## Proteome changes after mTOR inhibition with Torin in human cultured cells (FAM134B experiment)

Human cultured cells from a FAM134B ER-phagy experiment were treated with Torin, an ATP-competitive mTOR inhibitor, and compared with DMSO controls. Blocking mTOR suppresses translation and SREBP-driven lipid synthesis and triggers autophagy.

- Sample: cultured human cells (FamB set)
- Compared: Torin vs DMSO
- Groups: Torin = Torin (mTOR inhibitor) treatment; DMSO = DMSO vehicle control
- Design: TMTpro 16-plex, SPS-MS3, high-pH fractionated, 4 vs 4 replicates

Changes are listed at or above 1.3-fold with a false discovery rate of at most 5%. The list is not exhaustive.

Of 8117 proteins compared, 137 were higher and 199 lower in “Torin” than in “DMSO”.

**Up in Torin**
gene	description	fold	replicates agreeing
BNIP3L	BCL2/adenovirus E1B 19 kDa protein-interacting protein 3-like	3.7×	4/4
PDCD4	Programmed cell death protein 4	2.6×	4/4
ITGB3	Integrin beta-3	2.5×	4/4
IGFBP7	Insulin-like growth factor-binding protein 7	2.3×	4/4
REPS2	RalBP1-associated Eps domain-containing protein 2	2.2×	4/4
TTC3	E3 ubiquitin-protein ligase TTC3	2.2×	4/4
COL6A3	Collagen alpha-3(VI) chain	2.1×	4/4
EIF4EBP1	Eukaryotic translation initiation factor 4E-binding protein 1	2.1×	4/4
LTBP2	Latent-transforming growth factor beta-binding protein 2	2.1×	4/4
SLCO2A1	Solute carrier organic anion transporter family member 2A1	2×	4/4
ZNF362	Zinc finger protein 362	2×	4/4
SLC2A12	Solute carrier family 2, facilitated glucose transporter member 12	2×	4/4
IFIT2	Interferon-induced protein with tetratricopeptide repeats 2	1.9×	4/4
LRRN1	Leucine-rich repeat neuronal protein 1	1.9×	4/4
COQ4	Ubiquinone biosynthesis protein COQ4 homolog, mitochondrial	1.9×	4/4
BHLHE41	Class E basic helix-loop-helix protein 41	1.9×	4/4
HBP1	HMG box-containing protein 1	1.9×	4/4
MAST4	Microtubule-associated serine/threonine-protein kinase 4	1.9×	4/4
DUSP19	Dual specificity protein phosphatase 19	1.9×	4/4
AMIGO2	Amphoterin-induced protein 2	1.9×	4/4
COQ8A	Atypical kinase COQ8A, mitochondrial	1.9×	4/4
LAMA3	Laminin subunit alpha-3	1.8×	4/4
ECHDC3	Enoyl-CoA hydratase domain-containing protein 3, mitochondrial	1.8×	4/4
FMNL2	Formin-like protein 2	1.8×	3/3
PDE5A	cGMP-specific 3',5'-cyclic phosphodiesterase	1.8×	4/4
CCN2	CCN family member 2	1.8×	4/4
CCDC175	Coiled-coil domain-containing protein 175	1.8×	4/4
RUNX2	Runt-related transcription factor 2	1.8×	4/4
LRATD2	Protein LRATD2	1.8×	4/4
MAFF	Transcription factor MafF	1.8×	4/4
TGFB1I1	Transforming growth factor beta-1-induced transcript 1 protein	1.7×	4/4
MSRB2	Methionine-R-sulfoxide reductase B2, mitochondrial	1.7×	4/4
HABP2	Factor VII-activating protease	1.7×	4/4
LIMD2	LIM domain-containing protein 2	1.7×	4/4
RPL10L	Ribosomal protein uL16-like	1.6×	4/4
KLHL36	Kelch-like protein 36	1.6×	4/4
TSPAN31	Tetraspanin-31	1.6×	4/4
TSPAN3	Tetraspanin-3	1.6×	4/4
IRF9	Interferon regulatory factor 9	1.6×	4/4
EPPK1	Epiplakin	1.6×	4/4
ACY1	Aminoacylase-1	1.6×	4/4
NADK2	NAD kinase 2, mitochondrial	1.6×	4/4
HMGCL	Hydroxymethylglutaryl-CoA lyase, mitochondrial	1.6×	4/4
CYHR1	Cysteine and histidine-rich protein 1	1.6×	4/4
EDIL3	EGF-like repeat and discoidin I-like domain-containing protein 3	1.6×	4/4
COL4A1	Collagen alpha-1(IV) chain	1.5×	4/4
LZTFL1	Leucine zipper transcription factor-like protein 1	1.5×	4/4
GPX1	Glutathione peroxidase 1	1.5×	4/4
CTBS	Di-N-acetylchitobiase	1.5×	4/4
CLYBL	Citramalyl-CoA lyase, mitochondrial	1.5×	4/4
ISOC2	Isochorismatase domain-containing protein 2	1.5×	4/4
SELENOH	Selenoprotein H	1.5×	4/4
HINT2	Adenosine 5'-monophosphoramidase HINT2	1.5×	4/4
GAS6	Growth arrest-specific protein 6	1.5×	4/4
ENPP5	Ectonucleotide pyrophosphatase/phosphodiesterase family member 5	1.5×	4/4
ITGA2	Integrin alpha-2	1.5×	4/4
CD55	Complement decay-accelerating factor	1.5×	4/4
CBX6	Chromobox protein homolog 6	1.5×	4/4
ALDH6A1	Methylmalonate-semialdehyde/malonate-semialdehyde dehydrogenase [acylating], mitochondrial	1.5×	4/4
ABTB1	Ankyrin repeat and BTB/POZ domain-containing protein 1	1.5×	4/4
COQ6	Ubiquinone biosynthesis monooxygenase COQ6, mitochondrial	1.5×	4/4
SIAE	Sialate O-acetylesterase	1.5×	4/4
H1-10	Histone H1.10	1.5×	4/4
HIBADH	3-hydroxyisobutyrate dehydrogenase, mitochondrial	1.4×	4/4
ACP6	Lysophosphatidic acid phosphatase type 6	1.4×	4/4
HMGA2	High mobility group protein HMGI-C	1.4×	4/4
CAV1	Caveolin-1	1.4×	4/4
SDR39U1	Epimerase family protein SDR39U1	1.4×	4/4
TPM1	Tropomyosin alpha-1 chain	1.4×	4/4
CTSB	Cathepsin B	1.4×	4/4
TPP1	Tripeptidyl-peptidase 1	1.4×	4/4
RPS6KA5	Ribosomal protein S6 kinase alpha-5	1.4×	4/4
CAVIN2	Caveolae-associated protein 2	1.4×	4/4
HSD17B8	(3R)-3-hydroxyacyl-CoA dehydrogenase	1.4×	4/4
INHBA	Inhibin beta A chain	1.4×	4/4
FAM234A	Protein FAM234A	1.4×	4/4
TIMP1	Metalloproteinase inhibitor 1	1.4×	4/4
ACTR1B	Beta-centractin	1.4×	4/4
DHTKD1	2-oxoadipate dehydrogenase complex component E1	1.4×	4/4
FIS1	Mitochondrial fission 1 protein	1.4×	4/4
MYC	Myc proto-oncogene protein	1.4×	4/4
CCN1	CCN family member 1	1.4×	4/4
COL4A2	Collagen alpha-2(IV) chain	1.4×	4/4
BRMS1L	Breast cancer metastasis-suppressor 1-like protein	1.4×	4/4
CBR4	3-oxoacyl-[acyl-carrier-protein] reductase	1.4×	4/4
GPNMB	Transmembrane glycoprotein NMB	1.4×	4/4
NPC2	NPC intracellular cholesterol transporter 2	1.4×	4/4
H6PD	GDH/6PGL endoplasmic bifunctional protein	1.4×	4/4
IRF2BP2	Interferon regulatory factor 2-binding protein 2	1.4×	4/4
BCAM	Basal cell adhesion molecule	1.4×	4/4
UBXN6	UBX domain-containing protein 6	1.4×	4/4
TTC19	Tetratricopeptide repeat protein 19, mitochondrial	1.4×	4/4
ANKRD34C	Ankyrin repeat domain-containing protein 34C	1.4×	4/4
IDH2	Isocitrate dehydrogenase [NADP], mitochondrial	1.4×	4/4
CEP68	Centrosomal protein of 68 kDa	1.4×	4/4
SERPINE1	Plasminogen activator inhibitor 1	1.4×	4/4
ANTXR1	Anthrax toxin receptor 1	1.4×	4/4
CPS1	Carbamoyl-phosphate synthase [ammonia], mitochondrial	1.4×	4/4
TYSND1	Peroxisomal leader peptide-processing protease	1.4×	4/4
NDRG1	Protein NDRG1	1.4×	4/4
CROCC	Rootletin	1.4×	4/4
COL5A1	Collagen alpha-1(V) chain	1.4×	4/4
SLC2A3	Solute carrier family 2, facilitated glucose transporter member 3	1.4×	4/4
ACADS	Short-chain specific acyl-CoA dehydrogenase, mitochondrial	1.4×	4/4
ALDH3B1	Aldehyde dehydrogenase family 3 member B1	1.4×	4/4
MTUS1	Microtubule-associated tumor suppressor 1	1.4×	4/4
NEO1	Neogenin	1.4×	4/4
ZCRB1	Zinc finger CCHC-type and RNA-binding motif-containing protein 1	1.4×	4/4
PTGR3	Prostaglandin reductase 3	1.4×	4/4
CTSH	Pro-cathepsin H	1.4×	4/4
GNPTG	N-acetylglucosamine-1-phosphotransferase subunit gamma	1.3×	4/4
BDH2	Dehydrogenase/reductase SDR family member 6	1.3×	4/4
IGF1R	Insulin-like growth factor 1 receptor	1.3×	4/4
PLCD1	1-phosphatidylinositol 4,5-bisphosphate phosphodiesterase delta-1	1.3×	4/4
DYSF	Dysferlin	1.3×	4/4
CHMP1B	Charged multivesicular body protein 1b	1.3×	4/4
GUK1	Guanylate kinase	1.3×	4/4
PPP1R12C	Protein phosphatase 1 regulatory subunit 12C	1.3×	4/4
GSN	Gelsolin	1.3×	4/4
FUCA1	Tissue alpha-L-fucosidase	1.3×	4/4
RFLNB	Refilin-B	1.3×	4/4
SP100	Nuclear autoantigen Sp-100	1.3×	4/4
TSPAN4	Tetraspanin-4	1.3×	4/4
HEXA	Beta-hexosaminidase subunit alpha	1.3×	4/4
PURB	Transcriptional regulator protein Pur-beta	1.3×	4/4
PNKP	Bifunctional polynucleotide phosphatase/kinase	1.3×	4/4
NAGA	Alpha-N-acetylgalactosaminidase	1.3×	4/4
TKFC	Triokinase/FMN cyclase	1.3×	4/4
GIGYF1	GRB10-interacting GYF protein 1	1.3×	4/4
PDP1	[Pyruvate dehydrogenase [acetyl-transferring]]-phosphatase 1, mitochondrial	1.3×	4/4
FMNL1	Formin-like protein 1	1.3×	4/4
CPNE2	Copine-2	1.3×	4/4
ALDH4A1	Delta-1-pyrroline-5-carboxylate dehydrogenase, mitochondrial	1.3×	4/4
NOVA2	RNA-binding protein Nova-2	1.3×	4/4
FOSL2	Fos-related antigen 2	1.3×	4/4
OGDHL	2-oxoglutarate dehydrogenase-like, mitochondrial	1.3×	4/4
ISCA2	Iron-sulfur cluster assembly 2 homolog, mitochondrial	1.3×	4/4

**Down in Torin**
gene	description	fold	replicates agreeing
ARL6IP1	ADP-ribosylation factor-like protein 6-interacting protein 1	2.5×	4/4
HMGCR	3-hydroxy-3-methylglutaryl-coenzyme A reductase	2.5×	4/4
AEN	Apoptosis-enhancing nuclease	2.4×	4/4
UBE2S	Ubiquitin-conjugating enzyme E2 S	2.3×	4/4
DNAJC15	DnaJ homolog subfamily C member 15	2.2×	4/4
GABARAPL2	Gamma-aminobutyric acid receptor-associated protein-like 2	2.1×	4/4
FDFT1	Squalene synthase	2×	4/4
FAM241B	Protein FAM241B	2×	4/4
FADS2	Acyl-CoA 6-desaturase	1.9×	4/4
MAP1LC3B	Microtubule-associated protein 1 light chain 3 beta	1.9×	4/4
MCRIP2	MAPK regulated corepressor interacting protein 2	1.9×	4/4
MSMO1	Methylsterol monooxygenase 1	1.9×	4/4
PLK1	Serine/threonine-protein kinase PLK1	1.9×	4/4
CCNB1	G2/mitotic-specific cyclin-B1	1.8×	4/4
ATL2	Atlastin-2	1.8×	4/4
TEX264	Testis-expressed protein 264	1.8×	4/4
AURKA	Aurora kinase A	1.8×	4/4
STARD4	StAR-related lipid transfer protein 4	1.8×	4/4
CENPE	Centromere-associated protein E	1.8×	4/4
SMTN	Smoothelin	1.8×	4/4
ALAS1	5-aminolevulinate synthase, non-specific, mitochondrial	1.8×	4/4
TMX2	Thioredoxin-related transmembrane protein 2	1.8×	4/4
IPPK	Inositol-pentakisphosphate 2-kinase	1.8×	4/4
ANO10	Anoctamin-10	1.7×	4/4
SCD	Stearoyl-CoA desaturase	1.7×	4/4
CGAS	Cyclic GMP-AMP synthase	1.7×	4/4
CDC20	Cell division cycle protein 20 homolog	1.7×	4/4
GRAMD1A	Protein Aster-A	1.7×	4/4
SQSTM1	Sequestosome-1	1.7×	4/4
SQLE	Squalene monooxygenase	1.7×	4/4
DHCR24	Delta(24)-sterol reductase	1.7×	4/4
TEX2	Testis-expressed protein 2	1.7×	4/4
HMGCS1	Hydroxymethylglutaryl-CoA synthase, cytoplasmic	1.7×	4/4
HECTD1	E3 ubiquitin-protein ligase HECTD1	1.7×	4/4
ANKRD52	Serine/threonine-protein phosphatase 6 regulatory ankyrin repeat subunit C	1.7×	4/4
ADAMTS12	A disintegrin and metalloproteinase with thrombospondin motifs 12	1.7×	4/4
CCNF	Cyclin-F	1.7×	4/4
CDC6	Cell division control protein 6 homolog	1.7×	4/4
SAR1B	Small COPII coat GTPase SAR1B	1.6×	4/4
MICA	MHC class I polypeptide-related sequence A	1.6×	4/4
SOAT1	Sterol O-acyltransferase 1	1.6×	4/4
FSTL1	Follistatin-related protein 1	1.6×	4/4
ETNK1	Ethanolamine kinase 1	1.6×	4/4
CERS2	Ceramide synthase 2	1.6×	4/4
CALCOCO2	Calcium-binding and coiled-coil domain-containing protein 2	1.6×	4/4
LRR1	Leucine-rich repeat protein 1	1.6×	4/4
TOR1AIP2	Torsin-1A-interacting protein 2	1.6×	4/4
DNAJA1	DnaJ homolog subfamily A member 1	1.6×	4/4
BUB1	Mitotic checkpoint serine/threonine-protein kinase BUB1	1.6×	4/4
SYT2	Synaptotagmin-2	1.6×	4/4
ANLN	Anillin	1.6×	4/4
TMEM242	Transmembrane protein 242	1.6×	4/4
POR	NADPH--cytochrome P450 reductase	1.6×	4/4
SEC14L1	SEC14-like protein 1	1.6×	4/4
ESRRA	Steroid hormone receptor ERR1	1.6×	4/4
CNTNAP1	Contactin-associated protein 1	1.6×	4/4
FGFR4	Fibroblast growth factor receptor 4	1.5×	4/4
AJUBA	LIM domain-containing protein ajuba	1.5×	4/4
CLPTM1	Putative lipid scramblase CLPTM1	1.5×	4/4
UBE2J2	Ubiquitin-conjugating enzyme E2 J2	1.5×	4/4
SAR1A	Small COPII coat GTPase SAR1A	1.5×	4/4
GPAT3	Glycerol-3-phosphate acyltransferase 3	1.5×	4/4
CLSPN	Claspin	1.5×	4/4
KIF20A	Kinesin-like protein KIF20A	1.5×	4/4
CLCC1	Chloride channel CLIC-like protein 1	1.5×	4/4
WFS1	Wolframin	1.5×	4/4
PRR11	Proline-rich protein 11	1.5×	4/4
LTV1	Protein LTV1 homolog	1.5×	4/4
PHTF2	Protein PHTF2	1.5×	4/4
LPIN1	Phosphatidate phosphatase LPIN1	1.5×	4/4
PSRC1	Proline/serine-rich coiled-coil protein 1	1.5×	4/4
PRELID1	PRELI domain-containing protein 1, mitochondrial	1.5×	4/4
ARHGAP23	Rho GTPase-activating protein 23	1.5×	4/4
UGT8	2-hydroxyacylsphingosine 1-beta-galactosyltransferase	1.5×	4/4
REEP3	Receptor expression-enhancing protein 3	1.5×	4/4
RDH11	Retinol dehydrogenase 11	1.5×	4/4
VAMP1	Vesicle-associated membrane protein 1	1.5×	4/4
CDCA2	Cell division cycle-associated protein 2	1.5×	4/4
BNIP1	Vesicle transport protein SEC20	1.5×	4/4
RBIS	Ribosomal biogenesis factor	1.5×	4/4
RAB43	Ras-related protein Rab-43	1.5×	4/4
RTN4	Reticulon-4	1.5×	4/4
TCAF1	TRPM8 channel-associated factor 1	1.5×	4/4
DNAJB14	DnaJ homolog subfamily B member 14	1.5×	4/4
TNS1	Tensin-1	1.5×	4/4
YIF1B	Protein YIF1B	1.5×	4/4
SHCBP1	SHC SH2 domain-binding protein 1	1.5×	4/4
REEP4	Receptor expression-enhancing protein 4	1.5×	4/4
EMC4	ER membrane protein complex subunit 4	1.5×	4/4
PKMYT1	Membrane-associated tyrosine- and threonine-specific cdc2-inhibitory kinase	1.5×	4/4
SACM1L	Phosphatidylinositol-3-phosphatase SAC1	1.5×	4/4
RAB18	Ras-related protein Rab-18	1.5×	4/4
FAM219A	Protein FAM219A	1.5×	4/4
RHPN2	Rhophilin-2	1.5×	4/4
AMFR	E3 ubiquitin-protein ligase AMFR	1.5×	4/4
TNFRSF12A	Tumor necrosis factor receptor superfamily member 12A	1.5×	4/4
KIF20B	Kinesin-like protein KIF20B	1.5×	4/4
NUFIP2	FMR1-interacting protein NUFIP2	1.5×	4/4
RIOK2	Serine/threonine-protein kinase RIO2	1.5×	4/4
TOP2A	DNA topoisomerase 2-alpha	1.5×	4/4
LDLR	Low-density lipoprotein receptor	1.5×	4/4
KPNA2	Importin subunit alpha-1	1.4×	4/4
ZNF593	Zinc finger protein 593	1.4×	4/4
DHCR7	7-dehydrocholesterol reductase	1.4×	4/4
MGLL	Monoglyceride lipase	1.4×	4/4
DNAJB12	DnaJ homolog subfamily B member 12	1.4×	4/4
GNL3L	Guanine nucleotide-binding protein-like 3-like protein	1.4×	4/4
ASPM	Abnormal spindle-like microcephaly-associated protein	1.4×	4/4
TAP1	Antigen peptide transporter 1	1.4×	4/4
MKLN1	Muskelin	1.4×	4/4
LSS	Lanosterol synthase	1.4×	4/4
ATL3	Atlastin-3	1.4×	4/4
LARP4	La-related protein 4	1.4×	4/4
WDR62	WD repeat-containing protein 62	1.4×	4/4
PCBP4	Poly(rC)-binding protein 4	1.4×	4/4
LNPK	Endoplasmic reticulum junction formation protein lunapark	1.4×	4/4
TYMS	Thymidylate synthase	1.4×	4/4
FAR1	Fatty acyl-CoA reductase 1	1.4×	4/4
AUP1	Lipid droplet-regulating VLDL assembly factor AUP1	1.4×	4/4
C18orf32	UPF0729 protein C18orf32	1.4×	4/4
ZMPSTE24	CAAX prenyl protease 1 homolog	1.4×	4/4
NCEH1	Neutral cholesterol ester hydrolase 1	1.4×	4/4
RETREG3	Reticulophagy regulator 3	1.4×	4/4
C6orf47	Uncharacterized protein C6orf47	1.4×	4/4
GAS2L3	GAS2-like protein 3	1.4×	4/4
LCLAT1	Lysocardiolipin acyltransferase 1	1.4×	4/4
EPHX1	Epoxide hydrolase 1	1.4×	4/4
TMEM33	Transmembrane protein 33	1.4×	4/4
CTNNAL1	Alpha-catulin	1.4×	4/4
CDCA8	Borealin	1.4×	4/4
NSDHL	Sterol-4-alpha-carboxylate 3-dehydrogenase, decarboxylating	1.4×	4/4
CKAP2	Cytoskeleton-associated protein 2	1.4×	4/4
SLC27A4	Long-chain fatty acid transport protein 4	1.4×	4/4
CYTH3	Cytohesin-3	1.4×	4/4
CCNB2	G2/mitotic-specific cyclin-B2	1.4×	4/4
PNPLA6	Patatin-like phospholipase domain-containing protein 6	1.4×	4/4
UGGT2	UDP-glucose:glycoprotein glucosyltransferase 2	1.4×	4/4
SREBF1	Sterol regulatory element-binding protein 1	1.4×	4/4
EMC2	ER membrane protein complex subunit 2	1.4×	4/4
STBD1	Starch-binding domain-containing protein 1	1.4×	4/4
ELOVL5	Very long chain fatty acid elongase 5	1.4×	4/4
CHMP7	Charged multivesicular body protein 7	1.4×	4/4
SLC7A2	Cationic amino acid transporter 2	1.4×	4/4
RAD54B	DNA repair and recombination protein RAD54B	1.4×	4/4
SGPP1	Sphingosine-1-phosphate phosphatase 1	1.4×	4/4
CYP51A1	Lanosterol 14-alpha demethylase	1.4×	4/4
PRAME	Melanoma antigen preferentially expressed in tumors	1.4×	4/4
ILVBL	2-hydroxyacyl-CoA lyase 2	1.4×	4/4
KIF2C	Kinesin-like protein KIF2C	1.4×	4/4
UBE2J1	Ubiquitin-conjugating enzyme E2 J1	1.4×	4/4
ABHD6	Monoacylglycerol lipase ABHD6	1.4×	4/4
CLUH	Clustered mitochondria protein homolog	1.4×	4/4
MAP1A	Microtubule-associated protein 1A	1.4×	4/4
HELLS	Lymphoid-specific helicase	1.4×	4/4
TAP2	Antigen peptide transporter 2	1.4×	4/4
TRIM16	Tripartite motif-containing protein 16	1.4×	4/4
P4HA2	Prolyl 4-hydroxylase subunit alpha-2	1.4×	4/4
TUSC3	Dolichyl-diphosphooligosaccharide--protein glycosyltransferase subunit TUSC3	1.4×	4/4
ARL6IP5	PRA1 family protein 3	1.4×	4/4
DLGAP5	Disks large-associated protein 5	1.4×	4/4
RINT1	RAD50-interacting protein 1	1.4×	4/4
HSD17B7	3-keto-steroid reductase/17-beta-hydroxysteroid dehydrogenase 7	1.3×	4/4
ESYT1	Extended synaptotagmin-1	1.3×	4/4
HM13	Signal peptide peptidase	1.3×	4/4
INCENP	Inner centromere protein	1.3×	4/4
RABGGTB	Geranylgeranyl transferase type-2 subunit beta	1.3×	4/4
NOCT	Nocturnin	1.3×	4/4
FAM83D	Protein FAM83D	1.3×	4/4
GPAT4	Glycerol-3-phosphate acyltransferase 4	1.3×	4/4
ABCF2	ATP-binding cassette sub-family F member 2	1.3×	4/4
ACSL3	Fatty acid CoA ligase Acsl3	1.3×	4/4
HMOX2	Heme oxygenase 2	1.3×	4/4
ALG11	GDP-Man:Man(3)GlcNAc(2)-PP-Dol alpha-1,2-mannosyltransferase	1.3×	4/4
TOP1MT	DNA topoisomerase I, mitochondrial	1.3×	4/4
CEP55	Centrosomal protein of 55 kDa	1.3×	4/4
GNL2	Nucleolar GTP-binding protein 2	1.3×	4/4
LPCAT1	Lysophosphatidylcholine acyltransferase 1	1.3×	4/4
SEC11A	Signal peptidase complex catalytic subunit SEC11A	1.3×	4/4
DNMT1	DNA (cytosine-5)-methyltransferase 1	1.3×	4/4
EMC1	ER membrane protein complex subunit 1	1.3×	4/4
FASN	Fatty acid synthase	1.3×	4/4
PIGO	GPI ethanolamine phosphate transferase 3, catalytic subunit	1.3×	4/4
PCLAF	PCNA-associated factor	1.3×	4/4
OSBPL6	Oxysterol-binding protein-related protein 6	1.3×	4/4
ATP2A2	Sarcoplasmic/endoplasmic reticulum calcium ATPase 2	1.3×	4/4
KIDINS220	Kinase D-interacting substrate of 220 kDa	1.3×	4/4
ZNF106	Zinc finger protein 106	1.3×	4/4
SGO2	Shugoshin 2	1.3×	4/4
NAA40	N-alpha-acetyltransferase 40	1.3×	4/4
HACD3	Very-long-chain (3R)-3-hydroxyacyl-CoA dehydratase 3	1.3×	4/4
FADS1	Acyl-CoA (8-3)-desaturase	1.3×	4/4
RETSAT	All-trans-retinol 13,14-reductase	1.3×	4/4
CRY1	Cryptochrome-1	1.3×	4/4
HACD2	Very-long-chain (3R)-3-hydroxyacyl-CoA dehydratase 2	1.3×	4/4
RIPOR1	Rho family-interacting cell polarization regulator 1	1.3×	4/4
RAB3A	Ras-related protein Rab-3A	1.3×	4/4
HTATIP2	Protein HTATIP2	1.3×	4/4
ABCB1	ATP-dependent translocase ABCB1	1.3×	4/4
DNAJB5	DnaJ homolog subfamily B member 5	1.3×	4/4

The mitophagy receptor BNIP3L shows the largest rise, joined by the mTOR-repressed proteins PDCD4 and 4E-BP1. SREBP targets in sterol and fatty acid synthesis fall (HMGCR, squalene synthase, MSMO1, SCD, FADS2), together with mitotic kinases PLK1 and AURKA. The ER-phagy receptor TEX264, atlastin-2, LC3B and SQSTM1 also decrease, consistent with increased autophagic turnover.